Title: SRSF3, RRM domain-containing protein, Gallus gallus

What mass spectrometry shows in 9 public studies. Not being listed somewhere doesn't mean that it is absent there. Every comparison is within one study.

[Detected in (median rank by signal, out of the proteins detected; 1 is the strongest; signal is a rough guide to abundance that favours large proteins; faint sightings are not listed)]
chondrogenic micromass culture | no. 100 of 5900 (1 study)
brain | no. 140 of 6300 (1 study)
midbrain | no. 540 of 5800 (1 study)
DT40 cells | no. 620 of 5100 (2 studies, 480 to 770)
liver | no. 750 of 5300 (1 study)
bursa of Fabricius (Gallus gallus with Reticuloendotheliosis virus) | no. 810 of 5600 (1 study)
embryonic fibroblasts | no. 720 of 2300 (1 study)

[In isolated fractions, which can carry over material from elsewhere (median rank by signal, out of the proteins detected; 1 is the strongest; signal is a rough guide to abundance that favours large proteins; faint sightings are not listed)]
DT40 cells, chromatin | no. 61 of 4200 (1 study)

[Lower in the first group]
chondrogenic micromass cultures from chicken embryonic limb bud chondroprogenitor cells; day 15 vs day 1 of chondrogenic culture: 3.6× (n=3)
chondrogenic micromass cultures from chicken embryonic limb bud chondroprogenitor cells; day 6 vs day 1 of chondrogenic culture: 2.1× (n=3)

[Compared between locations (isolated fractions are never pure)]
Gallus gallus embryo cells; migrasomes (collagen) vs cell body: 3.6× lower (n=3)
Gallus gallus embryo cells; migrasomes (trypsin) vs cell body: 3.3× lower (n=2)